## Macaca fascicularis EGM_13947 – Splicing factor 3B subunit 5

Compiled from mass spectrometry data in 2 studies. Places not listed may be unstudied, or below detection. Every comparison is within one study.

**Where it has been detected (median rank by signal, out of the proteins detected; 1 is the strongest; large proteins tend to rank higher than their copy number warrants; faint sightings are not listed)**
- cerebral cortex; rank 3100 of 5300 (1 study)
- liver; rank 2800 of 4300 (1 study)
- spinal cord; rank 3200 of 5200 (1 study)